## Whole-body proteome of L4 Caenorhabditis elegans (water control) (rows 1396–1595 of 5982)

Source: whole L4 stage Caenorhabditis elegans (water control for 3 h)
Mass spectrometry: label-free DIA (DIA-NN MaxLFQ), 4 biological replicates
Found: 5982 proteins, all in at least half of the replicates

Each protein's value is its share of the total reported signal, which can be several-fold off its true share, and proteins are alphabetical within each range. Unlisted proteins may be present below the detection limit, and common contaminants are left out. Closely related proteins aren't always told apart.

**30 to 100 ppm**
id	description
acox-1.5	Probable acyl-coenzyme A oxidase acox-1.5
adr-1	A-to-I RNA editing regulator adr-1
arx-1	Actin-related protein 3
arx-4	Probable actin-related protein 2/3 complex subunit 2
B0238.11	
B0379.1a	
B0416.5	Uncharacterized protein B0416.5
baf-1	Barrier-to-autointegration factor 1
byn-1	Uncharacterized protein byn-1
C01F6.5	FoP_duplication domain-containing protein
C06A6.4b	N-acyl-aliphatic-L-amino acid amidohydrolase
C14A4.2	
C14C10.4	
C14C10.5a	
C18A3.3	Probable rRNA-processing protein EBP2 homolog
C24D10.6	CHCH domain-containing protein
C25D7.6	DNA replication licensing factor MCM3
C27H5.3a	
C28C12.9	
C29E4.12	Protein FMC1 homolog
C43E11.4	Elongation factor Tu, mitochondrial
C45B2.7	SSD domain-containing protein
C46F4.2a	long-chain-fatty-acid-CoA ligase
cap-2	F-actin-capping protein subunit beta
CD4.3	Ribosomal_S10 domain-containing protein
cdc-37	Probable Hsp90 co-chaperone cdc37
cdkr-3	CDK5RAP3 protein homolog
col-14	Cuticle collagen 14
cpr-6	Cathepsin B-like cysteine proteinase 6
cps-6	Endonuclease G, mitochondrial
csnk-1	Casein kinase I gamma
cysl-3	Cysteine synthase 3
D1054.8	
D2023.4	Thialysine N-epsilon-acetyltransferase
D2092.4	Thioredoxin domain-containing protein
dhrs-4	Dehydrogenase/reductase SDR family member 4
dig-1	Mesocentin
dlc-1	Dynein light chain 1, cytoplasmic
dnc-2	Probable dynactin subunit 2
dnj-20	DnaJ homolog dnj-20
dohh-1	Deoxyhypusine hydroxylase
dpy-5	Cuticle collagen dpy-5
dtmk-1	Thymidylate kinase
E02H1.6	Adenylate kinase isoenzyme 6 homolog
E02H1.8	
elpc-3	Elongator complex protein 3
emr-1	Emerin homolog 1
erp-44.2	Endoplasmic reticulum resident protein 44.2
F01F1.5	Peptidase_S9 domain-containing protein
F07A11.5	Ribokinase
F07C4.7	
F09E5.8	Pyridoxal phosphate homeostasis protein
F11G11.7	J domain-containing protein
F15G9.4a	EGF-like domain-containing protein
F22B8.6a	Cystathionine gamma-lyase
F28B3.8	Importin N-terminal domain-containing protein
F28C6.8b	
F29G9.3	AP complex subunit sigma
F30H5.1	UNC45-central domain-containing protein
F32D8.12a	FAD-binding PCMH-type domain-containing protein
F33H2.6	TPR_REGION domain-containing protein
F37C12.3	Acyl carrier protein
F38A5.13	DnaJ homolog subfamily C member 2
F44G3.6	Skp1-related protein
F45E12.5b	60S ribosomal protein L23
F45H10.1a	Aldedh domain-containing protein
F49D11.10	
F49D11.8	Calponin-homology (CH) domain-containing protein
F52B11.2	Probable phosphomannomutase
F52E1.7a	SHSP domain-containing protein
F53F1.3	Aldo_ket_red domain-containing protein
F57B10.14	
F58A3.5	
F58G11.1b	
fat-7	Delta(9)-fatty-acid desaturase fat-7
gly-5	Polypeptide N-acetylgalactosaminyltransferase 5
H17B01.4a	ER membrane protein complex subunit 1
hrde-1	Argonaute protein hrde-1
inx-16	Innexin-16
ipla-1	Intracellular phospholipase A1
JC8.14	
K02F2.3	CPSF_A domain-containing protein
K03B8.6	
K04G2.5a	Palmitoyl-protein hydrolase
K11B4.1	Ig-like domain-containing protein
K11H12.8a	
kin-10	Casein kinase II subunit beta
lap-1	Leucine aminopeptidase 1
lbp-1	Fatty acid-binding protein homolog 1
lcmt-1	Leucine carboxyl methyltransferase 1
let-60	Ras protein let-60
let-711	CCR4-NOT transcription complex subunit let-711
lonp-1	Lon protease homolog, mitochondrial
lrp-1	Low-density lipoprotein receptor-related protein
M02D8.4	Asparagine synthetase [glutamine-hydrolyzing]
M03A8.4	
M142.5a	AD domain-containing protein
mmaa-1	Methylmalonic aciduria type A homolog, mitochondrial
mppa-1	Mitochondrial-processing peptidase subunit alpha
mppb-1	Mitochondrial-processing peptidase subunit beta
mrp-5	Multidrug resistance-associated protein 5
mrpl-45	Large ribosomal subunit protein mL45
mrps-16	Small ribosomal subunit protein bS16m
mrps-5	Small ribosomal subunit protein uS5m
mrps-9	Small ribosomal subunit protein uS9m
mua-3	Transmembrane cell adhesion receptor mua-3
ncbp-1	Nuclear cap-binding protein subunit 1
npp-16	Nuclear pore complex protein npp-16
npp-20	Protein SEC13 homolog
pcyt-1	Putative choline-phosphate cytidylyltransferase
prdh-1	Proline dehydrogenase 1, mitochondrial
R03A10.4b	Aminotran_1_2 domain-containing protein
R05D3.9/R05D3.10	Uncharacterized protein R05D3.9
R06A4.8	Glycogen debranching enzyme
R09H10.5	
R12C12.5	
R186.3	Signal recognition particle receptor subunit beta
R186.7	Pinin_SDK_memA domain-containing protein
rab-10	Ras-related protein Rab-10
rab-18	Ras-related protein Rab-18
rps-15	Small ribosomal subunit protein uS19
rskn-1	Putative ribosomal protein S6 kinase alpha-1
rsks-1	Ribosomal protein S6 kinase beta
rsp-4	Probable splicing factor, arginine/serine-rich 4
sart-3	Spliceosome associated factor 3, U4/U6 recycling protein
scc-3	Cohesin subunit scc-3
sds-22	Protein phosphatase 1 regulatory subunit SDS22 homolog
set-18	Histone-lysine N-methyltransferase set-18
sip-1	Stress-induced protein 1
snrp-200	U5 small nuclear ribonucleoprotein 200 kDa helicase
sqt-1	Cuticle collagen sqt-1
srrt-1	Serrate RNA effector molecule homolog
stl-1	Stomatin-like protein stl-1
T04A8.7a	1,4-alpha-glucan branching enzyme
T04F8.1	Sidoreflexin
T04G9.4	L-aminoadipate-semialdehyde dehydrogenase-phosphopantetheinyl transferase
T05C3.5	
T06D8.1a	
T07C4.9a	Annexin
T08A9.11b	
T10F2.2	
T13H5.5	
T16G1.9	Ankyrin_rpt-contain_dom domain-containing protein
T19D12.4a	VWFA domain-containing protein
T21B6.3	Apple domain-containing protein
T21E8.1a	
T21F4.1	
T23G11.6a	
T24C4.1	Peptidase_M16 domain-containing protein
T24H10.1	Putative transcription elongation factor S-II
T25G12.7	Rhodanese domain-containing protein
T28D6.6a	OBG-type G domain-containing protein
tag-151	Pre-rRNA-processing protein TSR1 homolog
tni-4	Troponin I 4
top-2	DNA topoisomerase 2 top-2
ubql-1	Ubiquilin
unc-18	Acetylcholine regulator unc-18
W02A2.2	
W02D3.12	Succinate dehydrogenase assembly factor 4, mitochondrial
W02D3.2	Dihydroorotate dehydrogenase (quinone), mitochondrial
W04D2.5	
W07E11.1b	Glutamate synthase (NADH)
W07E6.4	
Y105E8A.11	
Y110A7A.18	Piwi-like protein
Y110A7A.19	
Y18D10A.9	Probable cytosolic iron-sulfur protein assembly protein CIAO1 homolog
Y34D9A.10	Vesicle-fusing ATPase
Y37E11AM.3b	
Y39B6A.39a	MRP-S28 domain-containing protein
Y39G10AR.20	Tubulin-specific chaperone A
Y41D4B.19b	
Y42G9A.4i	
Y43F8C.7	ER membrane protein complex subunit 10
Y45F10B.13a	
Y47G6A.18	
Y48G1A.5a	Exportin-2
Y51A2D.11	
Y53F4B.31	
Y53F4B.33	
Y53G8AR.3a	
Y54E10A.10	Ribosome production factor 2 homolog
Y54E10A.3	
Y56A3A.3	
Y57A10A.26	
Y59A8B.22a	PX domain-containing protein
Y5F2A.2	
Y71G12B.10	Hydroxymethylglutaryl-CoA lyase
Y71H10A.2	Fatty acyl-CoA reductase
Y71H2AL.1	
Y71H2AM.8	Protein-histidine N-methyltransferase
Y74C10AR.3a	
Y76A2B.1a	Coronin-7
Y92H12BR.3	Uncharacterized protein Y92H12BR.3
Y92H12BR.8	39S ribosomal protein L15, mitochondrial
ZC455.10	Peptidylprolyl isomerase
zig-1	Zwei Ig domain protein zig-1
ZK1025.3	Methyltransf_21 domain-containing protein
ZK121.1a	Glutaredoxin domain-containing protein
ZK593.1a	Pyruvate kinase